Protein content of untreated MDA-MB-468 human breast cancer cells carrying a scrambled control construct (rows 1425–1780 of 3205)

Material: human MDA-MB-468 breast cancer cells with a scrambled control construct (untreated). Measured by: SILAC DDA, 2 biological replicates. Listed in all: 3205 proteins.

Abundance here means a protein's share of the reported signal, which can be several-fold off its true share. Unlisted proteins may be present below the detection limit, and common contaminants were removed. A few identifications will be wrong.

symbol,protein_id,abundance (ppm)
PRRC2C,Q9Y520,49
CBX1,P83916,49
UCHL5,Q9Y5K5,49
PKP3,Q9Y446,49
PCNP,Q8WW12,48
AK4,P27144,48
PGAM5,Q96HS1,48
DDX27,Q96GQ7,48
CTSZ,Q9UBR2,48
LIN7C,Q9NUP9,48
BRD4,O60885,48
PGM3,O95394,48
UBE2D3/UBE2D2,P61077,48
CIRBP,Q14011,48
GRSF1,Q12849,48
MGMT,P16455,48
IDI1,Q13907,48
WDR18,Q9BV38,47
TBL3,Q12788,47
PLOD3,O60568,47
BCAT2,O15382,47
BOP1,Q14137,47
GNPNAT1,Q96EK6,47
GYG1,P46976,47
DNAJB11,Q9UBS4,47
TTLL12,Q14166,47
COPS3,Q9UNS2,47
TTC1,Q99614,46
LSM14A,Q8ND56,46
UQCRQ,O14949,46
NUP133,Q8WUM0,46
DLG1,Q12959,46
ZYX,Q15942,46
PSMG2,Q969U7,45
ESRP1,Q6NXG1,45
TMT1A,Q9H8H3,45
GEMIN5,Q8TEQ6,45
EXOC4,Q96A65,45
NUP98,P52948,45
TIMM10,P62072,45
TMED5,Q9Y3A6,45
SMCHD1,A6NHR9,45
CC2D1A,Q6P1N0,45
TIAL1,Q01085,44
GNE,Q9Y223,44
POLR2H,P52434,44
DNPEP,Q9ULA0,44
OCIAD2,Q56VL3,44
MEAK7,Q6P9B6,44
NIT1,Q86X76,44
CAST,P20810,44
EIF2B1,Q14232,44
DENR,O43583,44
SLC25A1,P53007,43
ELAC2,Q9BQ52,43
C11orf98,E9PRG8,43
UBL4A,P11441,42
MIX23,Q4VC31,42
PDLIM7,Q9NR12,42
VAMP3,Q15836,42
TCEA1,P23193,42
TP53BP1,Q12888,42
F11R,Q9Y624,42
HIGD2A,Q9BW72,42
NCSTN,Q92542,42
MRPL44,Q9H9J2,42
TOP1,P11387,42
TNS3,Q68CZ2,42
TBCD,Q9BTW9,42
LANCL2,Q9NS86,42
PTGR1,Q14914,41
EMC2,Q15006,41
SKIC8,Q9GZS3,41
PITHD1,Q9GZP4,41
GCLM,P48507,41
PPIC,P45877,41
WDR3,Q9UNX4,41
EPS8L2,Q9H6S3,41
M6PR,P20645,41
NT5DC1,Q5TFE4,41
RRS1,Q15050,41
PTGES2,Q9H7Z7,41
WBP11,Q9Y2W2,41
CZIB,Q9NWV4,41
CSNK2A1/CSNK2A3,P68400,40
ARL3,P36405,40
PRKAR2A,P13861,40
BAG2,O95816,40
HMGN4,O00479,40
SCFD1,Q8WVM8,40
GORASP2,Q9H8Y8,40
CLTB,P09497,40
SRP54,P61011,40
PDK3,Q15120,40
CDC5L,Q99459,40
DNAJC7,Q99615,39
COPS6,Q7L5N1,39
DDX18,Q9NVP1,39
MBNL1,Q9NR56,39
SEC23A,Q15436,39
KDM1A,O60341,39
COPS8,Q99627,39
SUPV3L1,Q8IYB8,39
GNAS,P63092,39
PES1,O00541,39
SRP9,P49458,39
PQBP1,O60828,39
ACBD3,Q9H3P7,38
CSRP1,P21291,38
PYCARD,Q9ULZ3,38
PRKCI,P41743,38
VTA1,Q9NP79,38
PIN4,Q9Y237,38
LRRC8E,Q6NSJ5,38
YES1,P07947,38
NDUFAF2,Q8N183,38
RBM17,Q96I25,38
RAD21,O60216,38
RSU1,Q15404,38
UBA6,A0AVT1,38
NPC2,P61916,38
UGDH,O60701,38
NUDT19,A8MXV4,38
PTPN11,Q06124,38
AZGP1,P25311,38
MRPS35,P82673,38
PPP1R7,Q15435,38
SCPEP1,Q9HB40,38
UBE2L6,O14933,38
PSMB10,P40306,37
MACROH2A2,Q9P0M6,37
THOC3,Q96J01,37
MRTO4,Q9UKD2,37
NQO2,P16083,37
NDUFV1,P49821,37
VPS4B,O75351,37
OSTC,Q9NRP0,37
SF3B6,Q9Y3B4,37
YAP1,P46937,37
CISD2,Q8N5K1,37
ATL2,Q8NHH9,37
NUDCD3,Q8IVD9,37
PM20D2,Q8IYS1,37
CNBP,P62633,37
MAP1S,Q66K74,37
TXNDC12,O95881,36
SAMHD1,Q9Y3Z3,36
ESYT2,A0FGR8,36
FAM98B,Q52LJ0,36
MOV10,Q9HCE1,36
DNAJC3,Q13217,36
EGFR,P00533,36
IMPA2,O14732,36
PLAA,Q9Y263,36
PPIL1,Q9Y3C6,36
PAPSS1,O43252,36
SMAP,O00193,36
CISD1,Q9NZ45,36
LSM5,Q9Y4Y9,36
CDH1,P12830,36
EIF2B3,Q9NR50,36
UBE2O,Q9C0C9,35
RAP2B,P61225,35
NLN,Q9BYT8,35
LAMTOR1,Q6IAA8,35
WDR77,Q9BQA1,35
OCIAD1,Q9NX40,35
MYO18A,Q92614,35
COPS5,Q92905,35
STAG2,Q8N3U4,35
MRPS34,P82930,35
TRAPPC3,O43617,35
GRWD1,Q9BQ67,35
LSM3,P62310,35
CTBP2,P56545,35
FIP1L1,Q6UN15,35
ABHD10,Q9NUJ1,35
NDUFS8,O00217,35
PURA,Q00577,35
HIF1A,Q16665,35
SCARB2,Q14108,35
RDH11,Q8TC12,35
BCAM,P50895,35
GGH,Q92820,34
PLCG2,P16885,34
PCYOX1,Q9UHG3,34
PLIN4,Q96Q06,34
PCCB,P05166,34
GNL1,P36915,34
MRPL37,Q9BZE1,34
SF3B4,Q15427,34
IDH3B,O43837,34
ZPR1,O75312,34
MAN2B1,O00754,34
TMEM33,P57088,34
CAB39,Q9Y376,34
MRPL1,Q9BYD6,33
SH3KBP1,Q96B97,33
TK1,P04183,33
AKR1B10,O60218,33
CCDC124,Q96CT7,33
TRIP10,Q15642,33
MYO1B,O43795,33
NOC2L,Q9Y3T9,33
BCAS2,O75934,33
PFDN1,O60925,33
DHX36,Q9H2U1,33
EPS15L1,Q9UBC2,33
PTBP3,O95758,33
SNTB1,Q13884,33
ILK,Q13418,33
TRMT10C,Q7L0Y3,33
NHERF2,Q15599,33
PSMG3,Q9BT73,33
TRIP13,Q15645,33
CDK11B,P21127,32
NRDC,O43847,32
EIF2B5,Q13144,32
PRKACA/PRKACB,P17612,32
BLVRA,P53004,32
CREG1,O75629,32
S100A1,P23297,32
HMGCL,P35914,32
DYNLT1,P63172,32
SLC39A7,Q92504,32
ACACA,Q13085,32
HMBS,P08397,32
XPNPEP1,Q9NQW7,32
NDUFS7,O75251,32
MT-CO1,P00395,32
AKR1C1,Q04828,32
ZNF207,O43670,32
MRPL46,Q9H2W6,32
TOMM6,Q96B49,32
DCUN1D1,Q96GG9,32
QPRT,Q15274,31
LRRFIP1,Q32MZ4,31
PTPRF,P10586,31
TICAM2/TMED7,Q86XR7,31
TES,Q9UGI8,31
RO60,P10155,31
PLSCR1,O15162,31
RBM12,Q9NTZ6,31
SART1,O43290,31
HGH1,Q9BTY7,31
ACSF2,Q96CM8,31
DAP3,P51398,31
GPX1,P07203,31
PUDP,Q08623,31
CTSA,P10619,31
GPKOW,Q92917,31
PBK,Q96KB5,30
TSPO,P30536,30
NHP2,Q9NX24,30
LARP4B,Q92615,30
AP3M1,Q9Y2T2,30
MRPS16,Q9Y3D3,30
CROCC,Q5TZA2,30
MESD,Q14696,30
TUBG1/TUBG2,P23258,30
CDC42EP4,Q9H3Q1,30
ERLIN2,O94905,30
MTHFD2,P13995,30
FIS1,Q9Y3D6,30
SH3GL1,Q99961,30
DDX50,Q9BQ39,30
PRPS1,P60891,30
SPCS1,Q9Y6A9,30
SNX6,Q9UNH7,30
FECH,P22830,30
PPAT,Q06203,30
RFC3,P40938,30
MRPS27,Q92552,30
DDRGK1,Q96HY6,30
EXOSC2,Q13868,30
ARPC5L,Q9BPX5,29
TSNAX,Q99598,29
CRK,P46108,29
EEF1A2,Q05639,29
PLOD1,Q02809,29
CBFB,Q13951,29
UNC45A,Q9H3U1,29
H1-10,Q92522,29
TNPO2,O14787,29
CSNK2A2,P19784,29
PEF1,Q9UBV8,29
FLAD1,Q8NFF5,29
IAH1,Q2TAA2,29
MTX1,Q13505,29
PRPF4,O43172,29
CKS1B,P61024,29
RAE1,P78406,29
LSM6,P62312,28
ADPRS,Q9NX46,28
MRPL39,Q9NYK5,28
SEC62,Q99442,28
GSK3B,P49841,28
RHEB,Q15382,28
ASAH1,Q13510,28
VAMP8,Q9BV40,28
SNRPC,P09234,28
IST1,P53990,28
UBL5,Q9BZL1,28
THOP1,P52888,28
ARMT1,Q9H993,28
WBP2,Q969T9,27
AP3D1,O14617,27
TBL1XR1,Q9BZK7,27
LAMTOR5,O43504,27
ERMP1,Q7Z2K6,27
SYNE2,Q8WXH0,27
TOP2B,Q02880,27
PCCA,P05165,27
TXNRD2,Q9NNW7,27
TMA7,Q9Y2S6,27
TCOF1,Q13428,27
PACSIN3,Q9UKS6,27
RAP1A,P62834,27
SUPT6H,Q7KZ85,27
MRPS7,Q9Y2R9,27
GNAI2/GNAI1,P04899,27
H1-1,Q02539,27
ATP6V1H,Q9UI12,27
PYM1,Q9BRP8,27
SLC4A2,P04920,27
MRPS6,P82932,27
UBA3,Q8TBC4,27
TMEM165,Q9HC07,27
USP24,Q9UPU5,26
NUP62,P37198,26
RRM2,P31350,26
PPP5C,P53041,26
HMGN3,Q15651,26
VWA8,A3KMH1,26
LAMTOR3,Q9UHA4,26
OGA,O60502,26
TIMMDC1,Q9NPL8,26
ACTR1B,P42025,26
SEPHS1,P49903,26
NAA50,Q9GZZ1,26
UFC1,Q9Y3C8,26
COQ9,O75208,26
NAGK,Q9UJ70,26
DHPS,P49366,26
WDR5,P61964,26
RUFY1,Q96T51,26
PURB,Q96QR8,26
INF2,Q27J81,25
LSM12,Q3MHD2,25
KGD4,P82909,25
LSS,P48449,25
HLTF,Q14527,25
PRPF6,O94906,25
FAM162A,Q96A26,25
TRMT1,Q9NXH9,25
GNPDA1,P46926,25